Supt20h – SPT20 homolog, SAGA complex component, Rattus norvegicus

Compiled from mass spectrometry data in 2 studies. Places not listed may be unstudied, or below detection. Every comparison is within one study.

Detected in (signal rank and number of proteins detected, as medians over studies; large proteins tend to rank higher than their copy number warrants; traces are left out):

- R28 cells	#2800 of 4200 (1 study)
- INS-1E cells	#6300 of 10000 (1 study)

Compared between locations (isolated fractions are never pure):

- Rattus norvegicus INS-1E cells | membrane fraction vs total lysate | 2-fold higher (n=3)